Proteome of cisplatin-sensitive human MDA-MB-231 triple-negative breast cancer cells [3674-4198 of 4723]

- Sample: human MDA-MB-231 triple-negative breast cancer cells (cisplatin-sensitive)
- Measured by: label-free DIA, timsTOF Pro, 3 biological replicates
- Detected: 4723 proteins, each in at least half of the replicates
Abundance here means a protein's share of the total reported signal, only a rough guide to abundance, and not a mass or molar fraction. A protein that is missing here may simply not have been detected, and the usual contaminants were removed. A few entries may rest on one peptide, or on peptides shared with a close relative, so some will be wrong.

| rank | gene | abundance (ppm) |
| --- | --- | --- |
| 3674 | NIPSNAP3A | 19 |
| 3675 | STARD3 | 19 |
| 3676 | TNIP1 | 19 |
| 3677 | CTDP1 | 19 |
| 3678 | KLC2 | 19 |
| 3679 | PTEN | 19 |
| 3680 | MATN2 | 19 |
| 3681 | CCDC51 | 19 |
| 3682 | VPS39 | 19 |
| 3683 | BUB1 | 19 |
| 3684 | ROCK1 | 19 |
| 3685 | ISCA2 | 19 |
| 3686 | FBXO3 | 18 |
| 3687 | TP53BP1 | 18 |
| 3688 | DST | 18 |
| 3689 | TTL | 18 |
| 3690 | RRP7A | 18 |
| 3691 | TRAPPC5 | 18 |
| 3692 | INTS8 | 18 |
| 3693 | MED20 | 18 |
| 3694 | SERPINF1 | 18 |
| 3695 | CA13 | 18 |
| 3696 | TRIM56 | 18 |
| 3697 | MRPS12 | 18 |
| 3698 | TYW1 | 18 |
| 3699 | SMYD3 | 18 |
| 3700 | TRAPPC11 | 18 |
| 3701 | COG5 | 18 |
| 3702 | CDKAL1 | 18 |
| 3703 | FAM177A1 | 18 |
| 3704 | BECN1 | 18 |
| 3705 | NHLRC1 | 18 |
| 3706 | ARRB1 | 18 |
| 3707 | TXLNG | 18 |
| 3708 | FANCI | 18 |
| 3709 | NAA38 | 18 |
| 3710 | HSPA13 | 18 |
| 3711 | PYGM | 18 |
| 3712 | ITM2C | 18 |
| 3713 | GOLGA3 | 18 |
| 3714 | PNPLA2 | 18 |
| 3715 | CHTOP | 18 |
| 3716 | CLCN7 | 18 |
| 3717 | ACSS2 | 18 |
| 3718 | SPECC1 | 18 |
| 3719 | FNBP1 | 18 |
| 3720 | LIMK2 | 18 |
| 3721 | RDH13 | 18 |
| 3722 | STX5 | 18 |
| 3723 | PALM2AKAP2 | 18 |
| 3724 | ZMAT2 | 18 |
| 3725 | RABL6 | 18 |
| 3726 | PREPL | 18 |
| 3727 | DET1 | 18 |
| 3728 | HMOX2 | 18 |
| 3729 | KIN | 18 |
| 3730 | VIRMA | 18 |
| 3731 | SLAIN2 | 18 |
| 3732 | PKD2 | 18 |
| 3733 | CNOT2 | 18 |
| 3734 | WDR54 | 18 |
| 3735 | SNIP1 | 18 |
| 3736 | STK25 | 18 |
| 3737 | LRCH1 | 18 |
| 3738 | TFDP1 | 18 |
| 3739 | TAF9/TAF9B | 18 |
| 3740 | WDR37 | 18 |
| 3741 | SMTN | 18 |
| 3742 | KBTBD4 | 18 |
| 3743 | KIF20B | 18 |
| 3744 | PHACTR4 | 18 |
| 3745 | GASK1B | 18 |
| 3746 | GINS1 | 18 |
| 3747 | SEC14L1 | 18 |
| 3748 | CDKN2AIPNL | 18 |
| 3749 | THOC3 | 18 |
| 3750 | B4GALT1 | 18 |
| 3751 | COX11 | 18 |
| 3752 | PCID2 | 18 |
| 3753 | KIF23 | 18 |
| 3754 | PDGFRA | 18 |
| 3755 | OSBPL3 | 18 |
| 3756 | RSBN1 | 18 |
| 3757 | GID4 | 18 |
| 3758 | BRD3 | 18 |
| 3759 | ENPP5 | 18 |
| 3760 | ABHD17B | 18 |
| 3761 | TRIM25 | 18 |
| 3762 | HSD17B10 | 18 |
| 3763 | GNPAT | 18 |
| 3764 | CDC20 | 18 |
| 3765 | TRMT10A | 18 |
| 3766 | TAOK3 | 17 |
| 3767 | HDHD2 | 17 |
| 3768 | MPC1 | 17 |
| 3769 | EFNB1 | 17 |
| 3770 | SLC38A7 | 17 |
| 3771 | FRYL | 17 |
| 3772 | SYNE3 | 17 |
| 3773 | ATP7A | 17 |
| 3774 | ATG16L1 | 17 |
| 3775 | FAM107B | 17 |
| 3776 | KIF15 | 17 |
| 3777 | CDC37L1 | 17 |
| 3778 | NAAA | 17 |
| 3779 | PDLIM2 | 17 |
| 3780 | PTPN14 | 17 |
| 3781 | UPRT | 17 |
| 3782 | ZYX | 17 |
| 3783 | TRAPPC1 | 17 |
| 3784 | DHRS13 | 17 |
| 3785 | LRCH3 | 17 |
| 3786 | REPS1 | 17 |
| 3787 | SLC25A10 | 17 |
| 3788 | PRKAR2B | 17 |
| 3789 | NAF1 | 17 |
| 3790 | FBXL15 | 17 |
| 3791 | FOSL2 | 17 |
| 3792 | PLCG1 | 17 |
| 3793 | A1BG | 17 |
| 3794 | FBLN5 | 17 |
| 3795 | PYGL | 17 |
| 3796 | NABP1/NABP2 | 17 |
| 3797 | MS4A14 | 17 |
| 3798 | CIAO3 | 17 |
| 3799 | LPIN3 | 17 |
| 3800 | WIPF1 | 17 |
| 3801 | ZZEF1 | 17 |
| 3802 | IRF2BP1 | 17 |
| 3803 | CAPNS2 | 17 |
| 3804 | IRS1 | 17 |
| 3805 | LRPAP1 | 17 |
| 3806 | ITSN2 | 17 |
| 3807 | HELB | 17 |
| 3808 | DNAJB12 | 17 |
| 3809 | BAX | 17 |
| 3810 | EEFSEC | 17 |
| 3811 | PAN3 | 17 |
| 3812 | BTD | 17 |
| 3813 | PACS2 | 17 |
| 3814 | ZNF41/ZNF484 | 17 |
| 3815 | PHF23 | 17 |
| 3816 | TRAF3 | 17 |
| 3817 | MFAP3 | 17 |
| 3818 | KLC4 | 17 |
| 3819 | CLK1/CLK4 | 17 |
| 3820 | SLC4A1AP | 17 |
| 3821 | PARP16 | 17 |
| 3822 | MTRES1 | 17 |
| 3823 | SH3BP2 | 17 |
| 3824 | TRIO | 17 |
| 3825 | ITPR1 | 17 |
| 3826 | UFSP2 | 16 |
| 3827 | TJP3 | 16 |
| 3828 | MANBA | 16 |
| 3829 | KDM5D | 16 |
| 3830 | REEP3 | 16 |
| 3831 | IGLL5 | 16 |
| 3832 | ECI2 | 16 |
| 3833 | JMJD6 | 16 |
| 3834 | ALDH3A1 | 16 |
| 3835 | ELAVL2 | 16 |
| 3836 | SIN3B | 16 |
| 3837 | TONSL | 16 |
| 3838 | BPTF | 16 |
| 3839 | EEF1A2 | 16 |
| 3840 | MED21 | 16 |
| 3841 | OSBPL8 | 16 |
| 3842 | AR | 16 |
| 3843 | COPZ2 | 16 |
| 3844 | TXNL4A | 16 |
| 3845 | CDC27 | 16 |
| 3846 | COX18 | 16 |
| 3847 | EFL1 | 16 |
| 3848 | PGM3 | 16 |
| 3849 | NUMB/NUMBL | 16 |
| 3850 | HOMER1/HOMER2/HOMER3 | 16 |
| 3851 | MTOR | 16 |
| 3852 | CTDSPL2 | 16 |
| 3853 | MED17 | 16 |
| 3854 | RAPGEF2 | 16 |
| 3855 | EXD2 | 16 |
| 3856 | KRAS | 16 |
| 3857 | IGF1R | 16 |
| 3858 | TRIP4 | 16 |
| 3859 | NOL11 | 16 |
| 3860 | ARB2A | 16 |
| 3861 | DSCC1 | 16 |
| 3862 | TUBB3 | 16 |
| 3863 | UBE2G1 | 16 |
| 3864 | CTU1 | 16 |
| 3865 | ACY3 | 16 |
| 3866 | TNPO2 | 16 |
| 3867 | MLF2 | 16 |
| 3868 | THAP11 | 16 |
| 3869 | EIPR1 | 16 |
| 3870 | ANKRD52 | 16 |
| 3871 | TMEM104 | 16 |
| 3872 | RMC1 | 16 |
| 3873 | WDR81 | 16 |
| 3874 | RAB24 | 16 |
| 3875 | TBPL1 | 16 |
| 3876 | HBS1L | 16 |
| 3877 | BMAL1 | 16 |
| 3878 | SASH1 | 16 |
| 3879 | LIMD1 | 16 |
| 3880 | STAMBPL1 | 16 |
| 3881 | MAP3K20 | 16 |
| 3882 | BRD9 | 16 |
| 3883 | HEXIM1 | 16 |
| 3884 | NDEL1 | 16 |
| 3885 | ERCC1 | 16 |
| 3886 | KAT7 | 16 |
| 3887 | PITPNM1 | 15 |
| 3888 | CCDC127 | 15 |
| 3889 | SP100 | 15 |
| 3890 | BCKDHB | 15 |
| 3891 | EPHB3 | 15 |
| 3892 | GABPB2 | 15 |
| 3893 | MTMR6 | 15 |
| 3894 | PEAK1 | 15 |
| 3895 | NCK2 | 15 |
| 3896 | NUDCD1 | 15 |
| 3897 | RIPOR1 | 15 |
| 3898 | PRKDC | 15 |
| 3899 | MGRN1 | 15 |
| 3900 | MPHOSPH6 | 15 |
| 3901 | RNF220 | 15 |
| 3902 | CLYBL | 15 |
| 3903 | STARD13 | 15 |
| 3904 | PPP2R5B | 15 |
| 3905 | MED12 | 15 |
| 3906 | P3H4 | 15 |
| 3907 | CCNY | 15 |
| 3908 | LHPP | 15 |
| 3909 | EYA3 | 15 |
| 3910 | KCT2 | 15 |
| 3911 | NELFB | 15 |
| 3912 | NSUN4 | 15 |
| 3913 | CC2D1B | 15 |
| 3914 | ASB3 | 15 |
| 3915 | RAI1 | 15 |
| 3916 | SPEN | 15 |
| 3917 | ZYG11B | 15 |
| 3918 | PEX1 | 15 |
| 3919 | DOCK6 | 15 |
| 3920 | CACTIN | 15 |
| 3921 | PCCA | 15 |
| 3922 | GID8 | 15 |
| 3923 | TIMELESS | 15 |
| 3924 | NADK2 | 15 |
| 3925 | TNS2 | 15 |
| 3926 | ELL | 15 |
| 3927 | MKLN1 | 15 |
| 3928 | SSBP2/SSBP4/SSBP3 | 15 |
| 3929 | NOVA2 | 15 |
| 3930 | HEATR6 | 15 |
| 3931 | TRIM59 | 15 |
| 3932 | MMGT1 | 15 |
| 3933 | VPS28 | 15 |
| 3934 | EIF4ENIF1 | 15 |
| 3935 | ITCH | 15 |
| 3936 | NIFK | 15 |
| 3937 | NECAP2 | 15 |
| 3938 | SLIT2 | 15 |
| 3939 | UBE2T | 15 |
| 3940 | OSCP1 | 15 |
| 3941 | COG8 | 15 |
| 3942 | TIMP2 | 15 |
| 3943 | TPX2 | 15 |
| 3944 | XPO6 | 15 |
| 3945 | CCDC59 | 15 |
| 3946 | LAMTOR5 | 14 |
| 3947 | CWC22 | 14 |
| 3948 | DCAF1 | 14 |
| 3949 | LRCH4 | 14 |
| 3950 | FKBP15 | 14 |
| 3951 | TGS1 | 14 |
| 3952 | TMBIM6 | 14 |
| 3953 | SVIL | 14 |
| 3954 | CNNM3 | 14 |
| 3955 | CBR3 | 14 |
| 3956 | RAB4B | 14 |
| 3957 | DNMBP | 14 |
| 3958 | VPS72 | 14 |
| 3959 | SMUG1 | 14 |
| 3960 | ENTPD5 | 14 |
| 3961 | SMC5 | 14 |
| 3962 | JUP | 14 |
| 3963 | QRICH1 | 14 |
| 3964 | CAB39L | 14 |
| 3965 | CHCHD7 | 14 |
| 3966 | RFX1 | 14 |
| 3967 | MAN1B1 | 14 |
| 3968 | PHF3 | 14 |
| 3969 | MTMR3 | 14 |
| 3970 | KIF3B | 14 |
| 3971 | MAIP1 | 14 |
| 3972 | THYN1 | 14 |
| 3973 | RNF114 | 14 |
| 3974 | ERLEC1 | 14 |
| 3975 | ABCD1 | 14 |
| 3976 | RXRA | 14 |
| 3977 | SORBS1 | 14 |
| 3978 | NOSIP | 14 |
| 3979 | MED15 | 14 |
| 3980 | NCOR1 | 14 |
| 3981 | NIPSNAP1 | 14 |
| 3982 | SUFU | 14 |
| 3983 | TINAGL1 | 14 |
| 3984 | DAB2IP | 14 |
| 3985 | RPP30 | 14 |
| 3986 | SDC1 | 14 |
| 3987 | GBA1 | 14 |
| 3988 | MIA3 | 14 |
| 3989 | ANKH | 14 |
| 3990 | UTP11 | 14 |
| 3991 | UPF3B | 14 |
| 3992 | AKT2 | 14 |
| 3993 | SUMF1 | 14 |
| 3994 | MACROD1 | 14 |
| 3995 | WIPF2 | 14 |
| 3996 | DPP8 | 14 |
| 3997 | LZIC | 14 |
| 3998 | IKBKB | 14 |
| 3999 | STEEP1 | 14 |
| 4000 | INCENP | 14 |
| 4001 | EFEMP2 | 14 |
| 4002 | MED8 | 14 |
| 4003 | PFKFB2 | 14 |
| 4004 | KAT8 | 14 |
| 4005 | PAPOLG | 14 |
| 4006 | LPXN | 13 |
| 4007 | PIKFYVE | 13 |
| 4008 | FOXC2 | 13 |
| 4009 | CCNH | 13 |
| 4010 | DROSHA | 13 |
| 4011 | TGFBI | 13 |
| 4012 | ARFGEF1 | 13 |
| 4013 | FOXJ3 | 13 |
| 4014 | TMOD1 | 13 |
| 4015 | CTDSP1 | 13 |
| 4016 | MED4 | 13 |
| 4017 | ADPRS | 13 |
| 4018 | FAM120C | 13 |
| 4019 | WDR44 | 13 |
| 4020 | WDTC1 | 13 |
| 4021 | GGNBP2 | 13 |
| 4022 | ZSWIM8 | 13 |
| 4023 | CHD2 | 13 |
| 4024 | ZFAND5 | 13 |
| 4025 | MFN1 | 13 |
| 4026 | SYNJ1 | 13 |
| 4027 | GTF2E2 | 13 |
| 4028 | EXOC6B | 13 |
| 4029 | THOC7 | 13 |
| 4030 | SUN1 | 13 |
| 4031 | AMD1 | 13 |
| 4032 | CDK5RAP2 | 13 |
| 4033 | CEMIP2 | 13 |
| 4034 | CMBL | 13 |
| 4035 | PRRC2B | 13 |
| 4036 | DPH1 | 13 |
| 4037 | CNOT4 | 13 |
| 4038 | VWF | 13 |
| 4039 | PLXND1 | 13 |
| 4040 | CNNM4/CNNM2 | 13 |
| 4041 | PI4K2B | 13 |
| 4042 | TBC1D10B | 13 |
| 4043 | ZRSR2P1/ZRSR2 | 13 |
| 4044 | NECTIN1 | 13 |
| 4045 | SIRT2 | 13 |
| 4046 | AFAP1 | 13 |
| 4047 | CLCN6 | 13 |
| 4048 | SDAD1 | 13 |
| 4049 | AKAP10 | 13 |
| 4050 | MCAM | 13 |
| 4051 | SOS1 | 13 |
| 4052 | DTD1 | 13 |
| 4053 | POLA2 | 13 |
| 4054 | MYO19 | 13 |
| 4055 | MEF2D | 13 |
| 4056 | RTF2 | 13 |
| 4057 | ZMYND8 | 13 |
| 4058 | CBX8 | 13 |
| 4059 | RBBP6 | 13 |
| 4060 | RIF1 | 13 |
| 4061 | SEC61G | 13 |
| 4062 | FLCN | 13 |
| 4063 | TK1 | 13 |
| 4064 | MIEF1 | 13 |
| 4065 | AIFM2 | 13 |
| 4066 | TADA2B | 13 |
| 4067 | TSC1 | 13 |
| 4068 | EPN3 | 13 |
| 4069 | CASP9 | 13 |
| 4070 | NELFCD | 13 |
| 4071 | MRRF | 13 |
| 4072 | SPECC1L | 13 |
| 4073 | XRN1 | 13 |
| 4074 | LDB3 | 13 |
| 4075 | TAF6L | 13 |
| 4076 | MED24 | 13 |
| 4077 | LRP8 | 13 |
| 4078 | SEL1L | 13 |
| 4079 | KNTC1 | 13 |
| 4080 | GPATCH8 | 13 |
| 4081 | TSEN34 | 13 |
| 4082 | SECISBP2L | 13 |
| 4083 | MRPL28 | 13 |
| 4084 | TMEM205 | 13 |
| 4085 | RSF1 | 13 |
| 4086 | CAMKK1 | 13 |
| 4087 | CHRAC1 | 13 |
| 4088 | DOHH | 13 |
| 4089 | KATNA1 | 13 |
| 4090 | SLC9A1 | 13 |
| 4091 | TTC13 | 13 |
| 4092 | MYL6B | 13 |
| 4093 | TPPP3 | 12 |
| 4094 | DHODH | 12 |
| 4095 | MT-CO2 | 12 |
| 4096 | DTD2 | 12 |
| 4097 | ARNT | 12 |
| 4098 | SLC27A5 | 12 |
| 4099 | DHRS7 | 12 |
| 4100 | GYG2 | 12 |
| 4101 | WWOX | 12 |
| 4102 | SYVN1 | 12 |
| 4103 | TRMT10C | 12 |
| 4104 | PISD | 12 |
| 4105 | MAP3K7 | 12 |
| 4106 | RANBP6 | 12 |
| 4107 | TMEM164 | 12 |
| 4108 | DGCR8 | 12 |
| 4109 | RALBP1 | 12 |
| 4110 | QRSL1 | 12 |
| 4111 | MAN2C1 | 12 |
| 4112 | MXRA7 | 12 |
| 4113 | PIAS1 | 12 |
| 4114 | DIS3L | 12 |
| 4115 | PCNT | 12 |
| 4116 | SCFD2 | 12 |
| 4117 | NELFA | 12 |
| 4118 | PREB | 12 |
| 4119 | LTN1 | 12 |
| 4120 | TOM1 | 12 |
| 4121 | RALGAPB | 12 |
| 4122 | WDR33 | 12 |
| 4123 | PDZD7 | 12 |
| 4124 | TIMM10B | 12 |
| 4125 | RCE1 | 12 |
| 4126 | SIPA1L1 | 12 |
| 4127 | INTS4 | 12 |
| 4128 | HCFC2 | 12 |
| 4129 | TMED1 | 12 |
| 4130 | UBE2F | 12 |
| 4131 | AUP1 | 12 |
| 4132 | DEFA1/DEFA3 | 12 |
| 4133 | METTL13 | 12 |
| 4134 | SMYD2 | 12 |
| 4135 | MED28 | 12 |
| 4136 | TPRKB | 12 |
| 4137 | TAB1 | 12 |
| 4138 | GIT2 | 12 |
| 4139 | SLC35B1 | 12 |
| 4140 | MAP2K7 | 12 |
| 4141 | ARMH3 | 12 |
| 4142 | GLRX2 | 12 |
| 4143 | IVNS1ABP | 12 |
| 4144 | SOX9 | 12 |
| 4145 | TTK | 12 |
| 4146 | RAB11FIP1 | 12 |
| 4147 | F8A1 | 12 |
| 4148 | ZC3H18 | 12 |
| 4149 | EYS | 12 |
| 4150 | WDFY2 | 12 |
| 4151 | CD151 | 12 |
| 4152 | ARL6 | 12 |
| 4153 | CRTAP | 12 |
| 4154 | POLR3C | 12 |
| 4155 | PKP3 | 12 |
| 4156 | MRPL49 | 12 |
| 4157 | COG3 | 12 |
| 4158 | ORC1 | 12 |
| 4159 | POGZ | 12 |
| 4160 | DYNLL1 | 12 |
| 4161 | RETREG1 | 12 |
| 4162 | CSNK1G2/CSNK1G3 | 12 |
| 4163 | FOCAD | 12 |
| 4164 | PFKL | 12 |
| 4165 | RAPGEF1 | 12 |
| 4166 | MINPP1 | 12 |
| 4167 | VIPAS39 | 12 |
| 4168 | OPTN | 12 |
| 4169 | ZNF830 | 12 |
| 4170 | TTC9C | 12 |
| 4171 | TSC22D4 | 12 |
| 4172 | MEPCE | 12 |
| 4173 | CDCA3 | 12 |
| 4174 | DDX55 | 12 |
| 4175 | BANP | 12 |
| 4176 | CSTF2T | 12 |
| 4177 | LSM1 | 12 |
| 4178 | POFUT2 | 12 |
| 4179 | PARG | 12 |
| 4180 | TRIM24 | 11 |
| 4181 | SNAP23 | 11 |
| 4182 | GPSM1 | 11 |
| 4183 | PDE4D | 11 |
| 4184 | GGCX | 11 |
| 4185 | PLEKHF2 | 11 |
| 4186 | SMC6 | 11 |
| 4187 | DMRT3 | 11 |
| 4188 | DYNLT1 | 11 |
| 4189 | MRPS17 | 11 |
| 4190 | OTUD5 | 11 |
| 4191 | ALKBH6 | 11 |
| 4192 | FOLH1/FOLH1B | 11 |
| 4193 | TBC1D23 | 11 |
| 4194 | SLU7 | 11 |
| 4195 | TMT1A | 11 |
| 4196 | ZFPM2 | 11 |
| 4197 | BAG5 | 11 |
| 4198 | VCPKMT | 11 |